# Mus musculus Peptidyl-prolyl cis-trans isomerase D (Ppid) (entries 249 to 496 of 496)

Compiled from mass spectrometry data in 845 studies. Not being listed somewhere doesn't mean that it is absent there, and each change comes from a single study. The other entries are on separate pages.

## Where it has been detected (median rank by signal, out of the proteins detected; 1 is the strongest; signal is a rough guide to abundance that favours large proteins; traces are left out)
colon	no. 1000 of 3300 (12 studies, middle half 780 to 1200)
forepaw	no. 1000 of 3500 (1 study)
late 2-cell embryo	no. 1300 of 5200 (2 studies, 1100 to 1500)
skin	no. 930 of 2700 (3 studies, 920 to 1100)
spinal cord macrophages	no. 1600 of 8400 (1 study)
8-cell embryo	no. 780 of 1900 (4 studies, 680 to 1300)
astrocytes	no. 1500 of 6800 (2 studies, 1000 to 2000)
2-cell embryo	no. 780 of 1800 (2 studies, 760 to 800)
sciatic nerve	no. 1400 of 5500 (6 studies, 260 to 1600)
medial prefrontal cortex	no. 900 of 2400 (1 study)
splenic CD4+ T cells	no. 760 of 1700 (1 study)
MII oocytes	no. 1300 of 5200 (3 studies, 900 to 1600)
bone marrow stromal cells	no. 530 of 800 (1 study)
brown adipose tissue	no. 1200 of 4300 (11 studies, middle half 1000 to 1500)
MH22a cells	no. 1500 of 6300 (1 study)
aorta	no. 1200 of 4000 (4 studies, 800 to 1500)
alveolar macrophages	no. 1200 of 4000 (1 study)
caudate putamen	no. 730 of 1500 (1 study)
ventral mesencephalon	no. 740 of 1500 (1 study)
monocytic MDSCs	no. 830 of 1900 (1 study)
soleus muscle	no. 1300 of 4500 (6 studies, 970 to 1700)
1-cell embryo	no. 870 of 2000 (2 studies, 840 to 890)
kidney	no. 1400 of 5200 (23 studies, middle half 1000 to 1700)
late 1-cell embryo	no. 1400 of 5200 (2 studies, 1200 to 1600)
J774A.1 cells	no. 1500 of 5900 (1 study)
4-cell embryo	no. 810 of 1700 (4 studies, 660 to 1300)
sublingual gland	no. 1200 of 3900 (1 study)
medial forebrain bundle	no. 760 of 1500 (1 study)
γδT17 cells	no. 1600 of 6100 (1 study)
quadriceps muscle	no. 1100 of 3100 (3 studies, 580 to 1300)
Hoxb8-derived macrophages	no. 1500 of 5100 (2 studies, 1200 to 1700)
heart	no. 1200 of 3700 (31 studies, middle half 910 to 1400)
visceral adipose tissue	no. 1600 of 6300 (2 studies, 1300 to 1900)
Paneth cells	no. 1400 of 4600 (1 study)
epididymal white adipose tissue	no. 1400 of 4800 (5 studies, 730 to 1600)
cochlea	no. 740 of 1300 (1 study)
Purkinje cells	no. 1100 of 2600 (1 study)
suprachiasmatic nucleus	no. 810 of 1500 (1 study)
subcutaneous adipose tissue	no. 1600 of 6200 (2 studies, 1600 to 1700)
heart infarct border zone	no. 1100 of 2900 (1 study)
Paneth cells (Mus musculus with Salmonella enterica)	no. 1400 of 4600 (1 study)
saliva	no. 1100 of 2700 (1 study)
sperm	no. 1300 of 3800 (2 studies, 1200 to 1400)
glomerulus	no. 1400 of 4200 (5 studies, 540 to 1900)
extensor digitorum longus muscle	no. 1300 of 3400 (2 studies, 1100 to 1500)
glomerular endothelial cells	no. 1400 of 4000 (1 study)
bone marrow-derived macrophages	no. 1700 of 5600 (10 studies, middle half 1200 to 1800)
tibialis anterior muscle	no. 1000 of 2000 (3 studies, 860 to 1100)
back skin dermis	no. 1000 of 1900 (1 study)
gonadal white adipocytes	no. 2100 of 7600 (1 study)
submandibular gland	no. 1500 of 3900 (1 study)
cerebrospinal fluid	no. 1300 of 2800 (1 study)
intestinal epithelial cells	no. 2100 of 7300 (1 study)
bone marrow-derived dendritic cells (Mus musculus with Murine coronavirus)	no. 1200 of 2600 (1 study)
gastrocnemius muscle	no. 1400 of 3400 (5 studies, 820 to 1500)
calvarial osteoblasts	no. 1700 of 4800 (1 study)
mesangial cells	no. 1500 of 3500 (1 study)
colon crypt stem cells	no. 1000 of 1600 (1 study)
superior mesenteric artery	no. 1300 of 2400 (1 study)
paw skin	no. 2200 of 6900 (2 studies, 2100 to 2200)
bone marrow-derived dendritic cells	no. 1400 of 2900 (2 studies, 1300 to 1400)
aortic root	no. 1300 of 2400 (1 study)
mast cells	no. 2100 of 6600 (1 study)
triceps brachii muscle	no. 1200 of 2000 (1 study)
aortic arch	no. 1200 of 1900 (2 studies, 940 to 1400)
metaphase II oocytes	no. 1100 of 1600 (1 study)
TtT/GF cells	no. 1200 of 2000 (1 study)
cortical GFP-negative cells	no. 1700 of 3900 (2 studies, 1600 to 1800)
ear dermis	no. 1200 of 2000 (1 study)
circle of Willis	no. 1800 of 4000 (1 study)
macrophages	no. 2100 of 5500 (2 studies, 1800 to 2400)
dorsal root ganglion macrophages	no. 1200 of 1900 (1 study)
lymph node fibroblastic reticular cells	no. 1500 of 2800 (1 study)
colon epithelium (Mus musculus with Citrobacter rodentium)	no. 2200 of 6300 (1 study)
kidney (Mus musculus with Mouse kidney parvovirus)	no. 1300 of 2100 (1 study)
bone marrow-derived macrophages (Mus musculus with Mycobacterium avium)	no. 1400 of 2100 (1 study)
cardiac endothelial cells	no. 1400 of 2100 (1 study)
pulmonary artery smooth muscle cells	no. 1500 of 2200 (1 study)
kidney tubules	no. 2600 of 6100 (2 studies, 2000 to 3100)
gastric epithelial cells	no. 2400 of 4400 (1 study)
prostate	no. 2000 of 3100 (2 studies, 1800 to 2200)
nucleus pulposus	no. 2700 of 4300 (1 study)
liver-recruited macrophages	no. 2800 of 4600 (1 study)
mammary xenograft tumor (Homo sapiens with Mus musculus)	no. 4000 of 8100 (1 study)

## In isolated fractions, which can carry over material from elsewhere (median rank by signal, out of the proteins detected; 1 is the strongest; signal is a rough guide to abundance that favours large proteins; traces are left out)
MC38 cells, culture medium	no. 130 of 1800 (1 study)
embryonic stem cells, cytosol	no. 180 of 3300 (1 study)
stem cells, chromatin	no. 240 of 4300 (1 study)
hippocampus, cytosol	no. 320 of 7800 (1 study)
MIN6 cells, culture medium	no. 120 of 1100 (1 study)
MH-S cells, extracellular vesicles	no. 250 of 4300 (1 study)
pancreatic cancer cells, culture medium	no. 240 of 2800 (1 study)
cerebral cortex, cytosol	no. 420 of 8200 (1 study)
brain microvessels, microvascular fragments	no. 480 of 9100 (1 study)
embryonic fibroblasts, cytoplasm	no. 230 of 2000 (1 study)
brain, synaptic vesicles	no. 290 of 3100 (1 study)
cerebral cortex, synaptoneurosomes	no. 480 of 8600 (1 study)
hepatic stellate cells, cytosol	no. 300 of 3100 (1 study)
small intestinal epithelial cells, cytosol	no. 400 of 4900 (1 study)
embryonic fibroblasts, culture medium	no. 300 of 2300 (2 studies, 120 to 470)
C2C12 cells, cytoplasm	no. 530 of 6900 (1 study)
cortical cultures, culture medium (Mus musculus with Human alphaherpesvirus 1)	no. 330 of 2600 (1 study)
4T1 cells, extracellular vesicles	no. 230 of 1100 (1 study)
hippocampus, soluble fraction	no. 280 of 1500 (1 study)
epiblast stem cells, chromatin	no. 470 of 4000 (1 study)
brain endothelial cells, culture medium	no. 340 of 2000 (1 study)
gonadal white adipocytes, culture medium	no. 650 of 6900 (1 study)
embryonic stem cells, nucleus	no. 520 of 4200 (3 studies, 410 to 1300)
primary myoblasts, cytoplasm	no. 510 of 3800 (1 study)
cortical cultures, culture medium	no. 410 of 2500 (1 study)
cortical neuron neurites, neurites	no. 560 of 4500 (1 study)
gastrocnemius muscle, soluble fraction	no. 560 of 4300 (1 study)
cytotoxic T cells, culture medium	no. 270 of 1000 (1 study)
cerebral cortex, synaptosomes	no. 680 of 6400 (2 studies, 520 to 850)
liver, nuclear extract	no. 690 of 6500 (1 study)
retina photoreceptor segments, photoreceptor segments	no. 480 of 3000 (1 study)
bone marrow, cytoplasm	no. 750 of 7300 (1 study)
retina outer nuclear layer, outer nuclear layer	no. 500 of 3200 (1 study)
embryonic stem cells, chromatin	no. 550 of 3900 (4 studies, 470 to 950)
cancer-associated fibroblasts, culture medium	no. 520 of 3400 (1 study)
cortical neurons, axons	no. 300 of 1100 (1 study)
cortical neurons, membranes	no. 430 of 2100 (1 study)
T-cell blasts, exosomes	no. 570 of 3500 (1 study)
brain, synaptoneurosomes	no. 640 of 4300 (1 study)
lung, nuclear extract	no. 870 of 7400 (1 study)
early differentiated embryonic stem cells, chromatin	no. 660 of 4200 (1 study)
cortical neuron soma, soma	no. 780 of 5800 (1 study)
testis, 80S ribosomes	no. 380 of 1400 (1 study)
dental epithelium, nucleus	no. 470 of 2000 (1 study)
liver, post-nuclear supernatant	no. 650 of 3800 (1 study)
striatum, synaptosomes	no. 930 of 7800 (1 study)
mesothelial cells, cytosol	no. 700 of 4200 (1 study)
9091 pancreatic cancer cells, culture medium	no. 560 of 2700 (1 study)
bone marrow neutrophils, neutrophil extracellular traps	no. 740 of 4600 (1 study)
liver, cytoplasm	no. 910 of 6600 (1 study)
hippocampus, synaptosomes	no. 800 of 4900 (4 studies, 430 to 900)
kidney, nuclear extract	no. 1000 of 7200 (1 study)
E0771 LM2 cells, plasma membrane	no. 690 of 3300 (1 study)
brain, synaptosomes	no. 520 of 1800 (1 study)
dermal microvascular endothelial cells, extracellular vesicles	no. 710 of 3300 (1 study)
pancreas, soluble fraction	no. 780 of 4000 (1 study)
frontal cortex, synaptosomes	no. 680 of 3000 (1 study)
SCLC cells, extracellular vesicles	no. 620 of 2300 (1 study)
bone marrow neutrophils, neutrophil extracellular traps (Mus musculus with SFTS virus)	no. 840 of 4200 (1 study)
astrocytes, culture medium	no. 760 of 3400 (1 study)
inferior colliculus, synaptosome-enriched P2 fraction	no. 890 of 4700 (1 study)
cerebellum, synaptic membranes	no. 730 of 3000 (1 study)
brain, membranes	no. 660 of 2500 (2 studies, 270 to 1000)
hippocampus, P2 membrane fraction	no. 720 of 2900 (1 study)
embryonic fibroblasts, membranes	no. 810 of 3700 (1 study)
brain, mitochondria	no. 750 of 3100 (1 study)
synaptosomes	no. 760 of 3000 (1 study)
iKras PDAC cells, OOPS organic phase	no. 710 of 2600 (1 study)
striatum, synaptic membranes	no. 780 of 3000 (1 study)
8661 pancreatic cancer cells, culture medium	no. 780 of 2600 (1 study)
GT1-7 cells, mitochondria	no. 910 of 3400 (1 study)
T-cell blasts, T-cell immunological synaptosomes	no. 900 of 3300 (1 study)
brain and spinal cord, myelin	no. 1000 of 4400 (1 study)
heart left ventricle, soluble fraction	no. 980 of 3800 (1 study)
GT1-7 cells, light organelle pellet	no. 990 of 3500 (1 study)
liver, membranes	no. 1000 of 3500 (1 study)
brain endothelial cells, extracellular vesicles	no. 1300 of 4900 (1 study)
bone marrow, membranes	no. 2500 of 8500 (1 study)

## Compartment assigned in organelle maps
cytosol	E14TG2a cells, RAW264.7 cells

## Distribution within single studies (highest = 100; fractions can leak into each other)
brain 100, liver 84, kidney 44
thymus 100, spleen 28, lung 3
muscle-tendon junction 100, skeletal muscle 97, tendon 46
BV-2 cells 100, cultured microglia 32, microglia 31
brain 100, liver 93, kidney 47
brain 100, small intestine 72, heart 65, liver 64, down to kidney 30
dorsal spinal cord 100, sciatic nerve 51, dorsal root ganglion 46, paw skin 26
fractions of neural stem cells: cytosol 100, whole 53, nucleus 9
fractions of 4T1 cells: large extracellular vesicles 100, 2800 g pellet 71, small extracellular vesicles 54, motile vesicles 50, down to blebbisomes 46

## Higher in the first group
Lactobacillus reuteri lysate vs untreated, day 8 of differentiation — 3T3-L1 adipocytes differentiated in culture — 1.5-fold (n=4)
LPS + IL-4 stimulation vs naive — primary B cells from mouse lymph nodes, activated in culture — 2.5-fold (n=3)
activated vs naive — primary B cells from mouse lymph nodes — 3.9-fold (n=3)
LPS and IL-4 (24 h) vs naive — CD19+ B cells sorted from lymph nodes of adult C57BL/6 mice — 2-fold (n=3)
anti-CD40 (40 h) vs naive — B cells purified from lymph nodes of adult C57BL/6 mice — 1.7-fold (n=3)
anti-CD40 + IL-4 (40 h) vs naive — B cells purified from lymph nodes of adult C57BL/6 mice — 1.9-fold (n=3)
anti-IgM (40 h) vs naive — B cells purified from lymph nodes of adult C57BL/6 mice — 3.1-fold (n=3)
anti-IgM + anti-CD40 (40 h) vs naive — B cells purified from lymph nodes of adult C57BL/6 mice — 3.7-fold (n=3); this study has 2 more such comparisons
blastocyst vs full-grown oocyte — blastocysts from C57BL/6J female x PWK/PhJ male mice, cultured in vitro from 8-cell embryos vs full-grown oocytes of C57BL/6J female mice — 1.5-fold (n=2)
12 weeks high-fat diet vs chow diet, in wild type — brown adipose tissue of mice — 1.5-fold (n=4)
CD3/CD28 stimulation for 48 h vs not stimulated, Foxk1 knockout — CD8+ T cells from wild-type mice — 2.1-fold (n=4)
day 3 vs day 0 of reprogramming, wild-type — mouse embryonic fibroblasts and early iPSC colonies during reprogramming with Yamanaka factors — 3.4-fold (n=3)
day 3 vs day 0 of reprogramming, CYLD-deficient — mouse embryonic fibroblasts and early iPSC colonies during reprogramming with Yamanaka factors — 3-fold (n=3)
48 h of epiblast-like cell induction vs untreated — mouse embryonic stem cells (E14TG2a) differentiated towards epiblast-like cells — 1.7-fold (n=4)
72 h of epiblast-like cell induction vs untreated — mouse embryonic stem cells (E14TG2a) differentiated towards epiblast-like cells — 1.8-fold (n=4)
serum/LIF steady state vs 2iL ground state — mouse E14Tg2a embryonic stem cells — 1.6-fold (n=3)
Rbm20 R636Q knock-in vs wild type — NP-40 soluble fraction of left ventricles of 14-17 week old mice — 1.4-fold (n=6)
unilateral ureteral obstruction vs sham operation — kidney of adult mice — 1.7-fold (n=5)
MYC-driven hepatocellular carcinoma (MYC on) vs normal liver (MYC off) — liver of LAP-tTA/tetO-MYC mice — 3.9-fold (n=9)
4 weeks vs 1 week of age — liver of C57BL/6J mice — 1.5-fold (n=10)
hepatocyte-specific Atg7 knockout vs control — cytoplasmic fraction of livers from 3-month-old C57BL/6 mice — 1.6-fold
low arginine vs normal arginine medium, both with GCN2iB — mouse MBEC4 brain microvascular endothelial cells — 1.5-fold (n=3)
Ndufs4 knockout vs non-targeting control — allograft tumors of mouse melanoma cells grown in C57BL/6 mice — 1.5-fold (n=4)
24 h activation with anti-CD3/CD28 vs resting, young mice — naive CD4+ T cells purified from spleens of mice — 2.1-fold (n=3)
valinomycin vs vehicle — mouse NIH-3T3 fibroblasts — 1.7-fold (n=3)

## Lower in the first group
Myc knockout vs control — splenic follicular B cells from mice, sorted and activated in culture with anti-IgM and IL-4 for 24 h — 1.7-fold (n=3)
rapamycin vs no rapamycin, both with anti-IgM + anti-CD40 + IL-4 — primary B cells from mouse lymph nodes, activated in culture — 1.6-fold (n=3)
Compound 27 Elovl1 inhibitor (7 days) vs vehicle — membrane fraction of bone marrow cells from INR leukemic mice co-cultured with bone marrow endothelial cells — 2.1-fold (n=3)
Zbed6 knockout vs wild type — C2C12 mouse myoblast cells — 1.7-fold
wild-type C. rodentium-attached cells (6 dpi) vs uninfected — EpCAM+ colonic epithelial cells sorted from distal colon of C57BL/6 mice — 1.6-fold (n=3)
CRM12 C. rodentium-attached cells (6 dpi) vs uninfected — EpCAM+ colonic epithelial cells sorted from distal colon of C57BL/6 mice — 1.7-fold (n=3)
C. rodentium-attached vs non-attached cells, wild-type infection at 6 dpi — EpCAM+ colonic epithelial cells sorted from distal colon of C57BL/6 mice — 1.4-fold (n=3)
C. rodentium-attached vs non-attached cells, CRM12 infection at 6 dpi — EpCAM+ colonic epithelial cells sorted from distal colon of C57BL/6 mice — 1.4-fold (n=3)
Beng50 vs untreated, wild-type cells — cultured mouse cells with wild-type ZNG1 — 1.5-fold (n=4)
CYLD-deficient vs wild-type, day 3 of reprogramming — mouse embryonic fibroblasts and early iPSC colonies during reprogramming with Yamanaka factors — 2.4-fold (n=3)
CYLD-deficient vs wild-type, day 4 of reprogramming — mouse embryonic fibroblasts and early iPSC colonies during reprogramming with Yamanaka factors — 2.1-fold (n=3)
4 weeks high-fat diet then 4 weeks chow vs 8 weeks regular chow — epididymal visceral white adipose tissue of mice — 1.6-fold (n=5)
18 months vs 3 months old, wild type — hippocampus of mice — 1.3-fold (n=4)
day 4 neutrophils vs day 0 progenitors, control cells — neutrophils differentiated from mouse Hoxb8 cells for 4 days vs mouse Hoxb8 cell-derived progenitors, before differentiation — 1.9-fold (n=3)
high-fat diet-induced obesity vs chow-fed control — inguinal white adipose tissue of adult male C57BL/6J mice — 1.8-fold (n=5)
Apc/Smad4 intestinal cancer cachexia vs wild-type littermates, females — liver of C57BL/6N-background mice — 1.4-fold (n=2)
Apc/Smad4 intestinal cancer cachexia vs wild-type littermates, males — liver of C57BL/6N-background mice — 1.3-fold (n=2)
SEKI melanoma xenograft cachexia vs tumour-free controls, females — liver of BALB/c nude mice — 1.5-fold (n=2)
SEKI melanoma xenograft cachexia vs tumour-free controls, males — liver of BALB/c nude mice — 1.7-fold (n=2)
32 °C vs 37 °C, both in 350 mOsm/l medium — quiescent primary lung fibroblasts from mice, grown to confluence in culture — 2.1-fold (n=2)
postnatal day 5 vs day 2 — oocytes isolated from mouse ovaries — 1.9-fold (n=6)
ERK inhibitor (24 h) vs DMSO — primary myoblasts isolated from mouse gastrocnemius muscle and expanded in culture — 1.9-fold (n=3)
DMXAA (4 h) vs DMSO — serum-free conditioned medium of mouse RAW264.7 macrophage cells — 1.9-fold (n=3)
smooth muscle-specific LRP1 knockout vs wild type — superior mesenteric artery of 14-week-old mice — 1.6-fold (n=4)
Mov10l1 conditional knockout vs littermate control — testes of adult mice — 1.5-fold (n=5)

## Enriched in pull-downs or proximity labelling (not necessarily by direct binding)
wild-type bait pull-down vs control pull-down — affinity pull-downs from cultured mouse cells — quantified only in wild-type bait (n=3)
EU-labelled vs no-EU control, 0 h of NANOG degradation — EU-RNA click-chemistry pull-downs from mouse embryonic stem cells — quantified only in EU 0 h (n=3)
APEX2-CCNF biotinylation with biotin-phenol vs without biotin-phenol — streptavidin pull-downs from mouse N2a cells stably expressing myc-APEX2-CCNF — 4.2-fold (n=3)
Advillin-Cre TurboID vs Cre-negative control, both given biotin water — streptavidin pull-downs from plantar paw skin of adult mice fed biotin water — quantified only in TurboID peripheral terminals (n=9)

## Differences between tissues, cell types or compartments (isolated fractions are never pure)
MoVes vs large EVs — extracellular vesicles from mouse 4T1 breast cancer cells — 2.3-fold lower (n=3)
brain capillary fraction vs whole brain lysate — Mus musculus — 4.7-fold lower (n=4)
isolated brain endothelial cells vs full brain tissue — Mus musculus — 2.1-fold lower (n=4)
GFP-positive interneurons vs GFP-negative cells, both from sham mice — Mus musculus — 1.7-fold higher (n=6)
dorsal spinal cord vs dorsal root ganglia — Mus musculus — 2.2-fold higher (n=6)
kidney vs brain — Mus musculus — 2.3-fold lower (n=2)
kidney vs brain — Mus musculus — 2.2-fold lower (n=2)
kidney vs liver, ZT4 — Mus musculus nuclear extract — 1.6-fold lower (n=3)
kidney vs liver, ZT7 — Mus musculus nuclear extract — 1.6-fold lower (n=3)
kidney vs liver, ZT10 — Mus musculus nuclear extract — 2.3-fold lower (n=3)
abscess vs cortex, 4 days post infection — Mus musculus — 3-fold higher (n=3)
lung vs liver, ZT10 — Mus musculus nuclear extract — 2.2-fold lower (n=3)
nucleus vs whole cell input — mouse neural stem cells — 5.8-fold lower (n=4)
nucleus vs cytosol — mouse neural stem cells — 11-fold lower (n=4)
preCFU-E vs preMegE, both wild type — Mus musculus — 1.6-fold higher (n=3)
epithelial cell-enriched fraction vs whole jejunum tissue — Mus musculus — 1.7-fold lower (n=9)
TIS vs parental cell lysate — Mus musculus T-cell blasts — 1.7-fold lower (n=3)
exosomes vs parental cell lysate — Mus musculus T-cell blasts — 3-fold lower (n=3)
TIS vs parental cell lysate — Mus musculus T-cell blasts — 2-fold lower (n=3)
tendon vs central muscle — soleus muscle of mice, dissected into parts — 2-fold lower (n=4)
tendon vs muscle-tendon junction — soleus muscle of mice, dissected into parts — 2.3-fold lower (n=4)
thymus vs spleen — Mus musculus — 2.9-fold higher (n=3)